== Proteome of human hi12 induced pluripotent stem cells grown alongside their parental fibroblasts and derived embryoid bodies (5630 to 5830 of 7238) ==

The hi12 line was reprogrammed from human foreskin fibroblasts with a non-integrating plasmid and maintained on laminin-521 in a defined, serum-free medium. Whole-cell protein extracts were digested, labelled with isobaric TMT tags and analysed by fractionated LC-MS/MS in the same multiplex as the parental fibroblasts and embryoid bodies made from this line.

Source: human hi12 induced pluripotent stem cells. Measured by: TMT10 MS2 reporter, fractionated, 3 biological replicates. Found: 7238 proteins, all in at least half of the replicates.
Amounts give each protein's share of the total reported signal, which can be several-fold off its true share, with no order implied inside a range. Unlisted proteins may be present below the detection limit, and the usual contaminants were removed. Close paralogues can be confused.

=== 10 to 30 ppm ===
{"gene": "ABI1", "description": "Abl interactor 1"}
{"gene": "ABL2", "description": "Tyrosine-protein kinase ABL2"}
{"gene": "ACAP1", "description": "Arf-GAP with coiled-coil, ANK repeat and PH domain-containing protein 1"}
{"gene": "ACBD7", "description": "Acyl-CoA-binding domain-containing protein 7"}
{"gene": "ACSF2", "description": "Medium-chain acyl-CoA ligase ACSF2, mitochondrial"}
{"gene": "ALDH5A1", "description": "Succinate-semialdehyde dehydrogenase, mitochondrial"}
{"gene": "ALKBH2", "description": "DNA oxidative demethylase ALKBH2"}
{"gene": "AMBRA1", "description": "Activating molecule in BECN1-regulated autophagy protein 1"}
{"gene": "ANGEL2", "description": "Protein angel homolog 2"}
{"gene": "ANGPTL2", "description": "Angiopoietin-related protein 2"}
{"gene": "ANKRD40", "description": "Ankyrin repeat domain-containing protein 40"}
{"gene": "ANTXR2", "description": "Anthrax toxin receptor 2"}
{"gene": "APBB1IP", "description": "Amyloid beta A4 precursor protein-binding family B member 1-interacting protein"}
{"gene": "APH1A", "description": "Gamma-secretase subunit APH-1A"}
{"gene": "ARHGAP23", "description": "Rho GTPase-activating protein 23"}
{"gene": "ARL6", "description": "ADP-ribosylation factor-like protein 6"}
{"gene": "ATE1", "description": "Arginyl-tRNA--protein transferase 1"}
{"gene": "AUTS2", "description": "Autism susceptibility gene 2 protein"}
{"gene": "BAG4", "description": "BAG family molecular chaperone regulator 4"}
{"gene": "BCAS3", "description": "BCAS3 microtubule associated cell migration factor"}
{"gene": "BCL2L12", "description": "Bcl-2-like protein 12"}
{"gene": "BID", "description": "BH3-interacting domain death agonist"}
{"gene": "BMP2K", "description": "BMP-2-inducible protein kinase"}
{"gene": "BRMS1", "description": "Breast cancer metastasis-suppressor 1"}
{"gene": "CASP8AP2", "description": "CASP8-associated protein 2"}
{"gene": "CCDC152", "description": "Coiled-coil domain-containing protein 152"}
{"gene": "CCDC167", "description": "Coiled-coil domain-containing protein 167"}
{"gene": "CDC42EP2", "description": "Cdc42 effector protein 2"}
{"gene": "CDK14", "description": "Cyclin-dependent kinase 14"}
{"gene": "CEP162", "description": "Centrosomal protein of 162 kDa"}
{"gene": "CEP57", "description": "Centrosomal protein of 57 kDa"}
{"gene": "CHCHD6", "description": "MICOS complex subunit MIC25"}
{"gene": "CHST10", "description": "Carbohydrate sulfotransferase 10"}
{"gene": "CLTCL1", "description": "Clathrin heavy chain 2"}
{"gene": "COL11A1", "description": "Collagen alpha-1(XI) chain"}
{"gene": "COL17A1", "description": "Collagen alpha-1(XVII) chain"}
{"gene": "COX15", "description": "Heme A synthase COX15"}
{"gene": "CRIP2", "description": "Cysteine-rich protein 2"}
{"gene": "CSPP1", "description": "Centrosome and spindle pole-associated protein 1"}
{"gene": "CUL7", "description": "Cullin-7"}
{"gene": "DCLK1", "description": "Serine/threonine-protein kinase DCLK1"}
{"gene": "DCP1A", "description": "mRNA-decapping enzyme 1A"}
{"gene": "DIRAS1", "description": "GTP-binding protein Di-Ras1"}
{"gene": "DMTF1", "description": "Cyclin-D-binding Myb-like transcription factor 1"}
{"gene": "DNAJC25", "description": "DnaJ homolog subfamily C member 25"}
{"gene": "DNAL1", "description": "Dynein axonemal light chain 1"}
{"gene": "DTWD1", "description": "tRNA-uridine aminocarboxypropyltransferase 1"}
{"gene": "DTX3", "description": "Probable E3 ubiquitin-protein ligase DTX3"}
{"gene": "DYNLRB1/DYNLRB2", "description": "Dynein light chain roadblock-type 1"}
{"gene": "ECM1", "description": "Extracellular matrix protein 1"}
{"gene": "EIF1AD", "description": "Probable RNA-binding protein EIF1AD"}
{"gene": "ENO3", "description": "Beta-enolase"}
{"gene": "EPDR1", "description": "Mammalian ependymin-related protein 1"}
{"gene": "EPS8", "description": "Epidermal growth factor receptor kinase substrate 8"}
{"gene": "ERI1", "description": "3'-5' exoribonuclease 1"}
{"gene": "ETNK1", "description": "Ethanolamine kinase 1"}
{"gene": "EYA3", "description": "Protein phosphatase EYA3"}
{"gene": "FAM83D", "description": "Protein FAM83D"}
{"gene": "FBXW11", "description": "F-box/WD repeat-containing protein 11"}
{"gene": "FGFR1", "description": "Fibroblast growth factor receptor 1"}
{"gene": "GALT", "description": "Galactose-1-phosphate uridylyltransferase"}
{"gene": "GEN1", "description": "Flap endonuclease GEN homolog 1"}
{"gene": "GLI3", "description": "Transcriptional activator GLI3"}
{"gene": "GOSR2", "description": "Golgi SNAP receptor complex member 2"}
{"gene": "GPD1L", "description": "Glycerol-3-phosphate dehydrogenase 1-like protein"}
{"gene": "GPR107", "description": "Protein GPR107"}
{"gene": "GTF3C6", "description": "General transcription factor 3C polypeptide 6"}
{"gene": "GYG2", "description": "Glycogenin-2"}
{"gene": "HIBADH", "description": "3-hydroxyisobutyrate dehydrogenase, mitochondrial"}
{"gene": "HIKESHI", "description": "Protein Hikeshi"}
{"gene": "HIRA", "description": "Protein HIRA"}
{"gene": "IFIT5", "description": "Interferon-induced protein with tetratricopeptide repeats 5"}
{"gene": "IFT25", "description": "Intraflagellar transport protein 25 homolog"}
{"gene": "IFT88", "description": "Intraflagellar transport protein 88 homolog"}
{"gene": "IL6ST", "description": "Interleukin-6 receptor subunit beta"}
{"gene": "IMPACT", "description": "Protein IMPACT"}
{"gene": "IRAK4", "description": "Interleukin-1 receptor-associated kinase 4"}
{"gene": "KCTD12", "description": "BTB/POZ domain-containing protein KCTD12"}
{"gene": "L3MBTL3", "description": "Lethal(3)malignant brain tumor-like protein 3"}
{"gene": "LHPP", "description": "Phospholysine phosphohistidine inorganic pyrophosphate phosphatase"}
{"gene": "LIPA", "description": "Lysosomal acid lipase/cholesteryl ester hydrolase"}
{"gene": "LMBRD2", "description": "G-protein coupled receptor-associated protein LMBRD2"}
{"gene": "LOXL3", "description": "Lysyl oxidase homolog 3"}
{"gene": "LPIN1", "description": "Phosphatidate phosphatase LPIN1"}
{"gene": "LRCH4", "description": "Leucine-rich repeat and calponin homology domain-containing protein 4"}
{"gene": "LYRM2", "description": "LYR motif-containing protein 2"}
{"gene": "MED31", "description": "Mediator of RNA polymerase II transcription subunit 31"}
{"gene": "MED7", "description": "Mediator of RNA polymerase II transcription subunit 7"}
{"gene": "MEX3C", "description": "RNA-binding E3 ubiquitin-protein ligase MEX3C"}
{"gene": "MIB2", "description": "E3 ubiquitin-protein ligase MIB2"}
{"gene": "MLF1", "description": "Myeloid leukemia factor 1"}
{"gene": "MRPL35", "description": "Large ribosomal subunit protein bL35m"}
{"gene": "MRPL54", "description": "Large ribosomal subunit protein mL54"}
{"gene": "MYC", "description": "Myc proto-oncogene protein"}
{"gene": "MYL3/MYL1", "description": "Myosin light chain 3"}
{"gene": "MYO5C", "description": "Unconventional myosin-Vc"}
{"gene": "MYO9A", "description": "Unconventional myosin-IXa"}
{"gene": "NADK2", "description": "NAD kinase 2, mitochondrial"}
{"gene": "NADSYN1", "description": "Glutamine-dependent NAD(+) synthetase"}
{"gene": "NAGA", "description": "Alpha-N-acetylgalactosaminidase"}
{"gene": "NBEA", "description": "Neurobeachin"}
{"gene": "NDN", "description": "Necdin"}
{"gene": "NDRG2", "description": "Protein NDRG2"}
{"gene": "NDUFAB1", "description": "Acyl carrier protein, mitochondrial"}
{"gene": "NEIL2", "description": "Endonuclease 8-like 2"}
{"gene": "NEK4", "description": "Serine/threonine-protein kinase Nek4"}
{"gene": "NFIC", "description": "Nuclear factor 1 C-type"}
{"gene": "NIPSNAP3A/NIPSNAP3B", "description": "Protein NipSnap homolog 3A"}
{"gene": "NSD3", "description": "Histone-lysine N-methyltransferase NSD3"}
{"gene": "NT5C3B", "description": "7-methylguanosine phosphate-specific 5'-nucleotidase"}
{"gene": "OXNAD1", "description": "Oxidoreductase NAD-binding domain-containing protein 1"}
{"gene": "PABIR1", "description": "PPP2R1A-PPP2R2A-interacting phosphatase regulator 1"}
{"gene": "PALB2", "description": "Partner and localizer of BRCA2"}
{"gene": "PCTP", "description": "Phosphatidylcholine transfer protein"}
{"gene": "PCYOX1L", "description": "Prenylcysteine oxidase 1-like"}
{"gene": "PDK3", "description": "[Pyruvate dehydrogenase (acetyl-transferring)] kinase isozyme 3, mitochondrial"}
{"gene": "PELI1", "description": "E3 ubiquitin-protein ligase pellino homolog 1"}
{"gene": "PHF10", "description": "PHD finger protein 10"}
{"gene": "PLCB4", "description": "1-phosphatidylinositol 4,5-bisphosphate phosphodiesterase beta-4"}
{"gene": "PLD1", "description": "Phospholipase D1"}
{"gene": "PLD2", "description": "Phospholipase D2"}
{"gene": "PLSCR3", "description": "Phospholipid scramblase 3"}
{"gene": "PMF1", "description": "Polyamine-modulated factor 1"}
{"gene": "POLR3K", "description": "DNA-directed RNA polymerase III subunit RPC10"}
{"gene": "PPP2R5A", "description": "Serine/threonine-protein phosphatase 2A 56 kDa regulatory subunit alpha isoform"}
{"gene": "PRKCQ", "description": "Protein kinase C theta type"}
{"gene": "PRTFDC1", "description": "Phosphoribosyltransferase domain-containing protein 1"}
{"gene": "PTDSS2", "description": "Phosphatidylserine synthase 2"}
{"gene": "PTOV1", "description": "Prostate tumor-overexpressed gene 1 protein"}
{"gene": "QSOX1", "description": "Sulfhydryl oxidase 1"}
{"gene": "RAB20", "description": "Ras-related protein Rab-20"}
{"gene": "RAB22A", "description": "Ras-related protein Rab-22A"}
{"gene": "RAB4B", "description": "Ras-related protein Rab-4B"}
{"gene": "RABIF", "description": "Guanine nucleotide exchange factor MSS4"}
{"gene": "RAD51AP1", "description": "RAD51-associated protein 1"}
{"gene": "RALB", "description": "Ras-related protein Ral-B"}
{"gene": "RAP1A", "description": "Ras-related protein Rap-1A"}
{"gene": "RDH13", "description": "Retinol dehydrogenase 13"}
{"gene": "RELB", "description": "Transcription factor RelB"}
{"gene": "RHOT1", "description": "Mitochondrial Rho GTPase 1"}
{"gene": "RND3", "description": "Rho-related GTP-binding protein RhoE"}
{"gene": "RNF141", "description": "RING finger protein 141"}
{"gene": "RNF185", "description": "E3 ubiquitin-protein ligase RNF185"}
{"gene": "RNF34", "description": "E3 ubiquitin-protein ligase RNF34"}
{"gene": "RTN3", "description": "Reticulon-3"}
{"gene": "RTN4IP1", "description": "NAD(P)H oxidoreductase RTN4IP1, mitochondrial"}
{"gene": "RWDD4", "description": "RWD domain-containing protein 4"}
{"gene": "SAC3D1", "description": "SAC3 domain-containing protein 1"}
{"gene": "SAMD1", "description": "Sterile alpha motif domain-containing protein 1"}
{"gene": "SELENOO", "description": "Protein adenylyltransferase SelO, mitochondrial"}
{"gene": "SFT2D2", "description": "Vesicle transport protein SFT2B"}
{"gene": "SFXN2", "description": "Sideroflexin-2"}
{"gene": "SGPP1", "description": "Sphingosine-1-phosphate phosphatase 1"}
{"gene": "SH3BGRL2", "description": "SH3 domain-binding glutamic acid-rich-like protein 2"}
{"gene": "SH3GL3", "description": "Endophilin-A3"}
{"gene": "SHARPIN", "description": "Sharpin"}
{"gene": "SLIT2", "description": "Slit homolog 2 protein"}
{"gene": "SMC1B", "description": "Structural maintenance of chromosomes protein 1B"}
{"gene": "SNAPC1", "description": "snRNA-activating protein complex subunit 1"}
{"gene": "SPATS2", "description": "Spermatogenesis-associated serine-rich protein 2"}
{"gene": "STARD3", "description": "StAR-related lipid transfer protein 3"}
{"gene": "SUMF1", "description": "Formylglycine-generating enzyme"}
{"gene": "SUMO3", "description": "Small ubiquitin-related modifier 3"}
{"gene": "SYN1", "description": "Synapsin-1"}
{"gene": "TANC2", "description": "Protein TANC2"}
{"gene": "TAP2", "description": "Antigen peptide transporter 2"}
{"gene": "TARBP1", "description": "tRNA (guanosine(18)-2'-O)-methyltransferase TARBP1"}
{"gene": "TCP11L1", "description": "T-complex protein 11-like protein 1"}
{"gene": "TFDP2", "description": "Transcription factor Dp-2"}
{"gene": "TGFBR1", "description": "TGF-beta receptor type-1"}
{"gene": "THTPA", "description": "Thiamine-triphosphatase"}
{"gene": "TIMM10B", "description": "Mitochondrial import inner membrane translocase subunit Tim10 B"}
{"gene": "TLE5", "description": "TLE family member 5"}
{"gene": "TMED8", "description": "Protein TMED8"}
{"gene": "TMUB1", "description": "Transmembrane and ubiquitin-like domain-containing protein 1"}
{"gene": "TPM1", "description": ""}
{"gene": "TPRN", "description": "Taperin"}
{"gene": "TRADD", "description": "Tumor necrosis factor receptor type 1-associated DEATH domain protein"}
{"gene": "TRAPPC1", "description": "Trafficking protein particle complex subunit 1"}
{"gene": "TRAPPC6A", "description": "Trafficking protein particle complex subunit 6A"}
{"gene": "TRMT11", "description": "tRNA (guanine(10)-N(2))-methyltransferase TRMT11"}
{"gene": "TRMT44", "description": "Probable tRNA (uracil-O(2)-)-methyltransferase"}
{"gene": "TSEN34", "description": "tRNA-splicing endonuclease subunit Sen34"}
{"gene": "TTC33", "description": "Tetratricopeptide repeat protein 33"}
{"gene": "TTYH3", "description": "Protein tweety homolog 3"}
{"gene": "UBE2L6", "description": "Ubiquitin/ISG15-conjugating enzyme E2 L6"}
{"gene": "UNC13B", "description": "Protein unc-13 homolog B"}
{"gene": "USP37", "description": "Ubiquitin carboxyl-terminal hydrolase 37"}
{"gene": "VAMP4", "description": "Vesicle-associated membrane protein 4"}
{"gene": "VKORC1", "description": "Vitamin K epoxide reductase complex subunit 1"}
{"gene": "VMA21", "description": "Vacuolar ATPase assembly integral membrane protein VMA21"}
{"gene": "VMA22", "description": "Vacuolar ATPase assembly protein VMA22"}
{"gene": "WDFY2", "description": "WD repeat and FYVE domain-containing protein 2"}
{"gene": "XXYLT1", "description": "Xyloside xylosyltransferase 1"}
{"gene": "YIPF4", "description": "Protein YIPF4"}
{"gene": "ZBTB11", "description": "Zinc finger and BTB domain-containing protein 11"}
{"gene": "ZDHHC5", "description": "Palmitoyltransferase ZDHHC5"}
{"gene": "ZNF24", "description": "Zinc finger protein 24"}
{"gene": "ZNF384", "description": "Zinc finger protein 384"}
{"gene": "ZNF592", "description": "Zinc finger protein 592"}
{"gene": "ZNF618", "description": "Zinc finger protein 618"}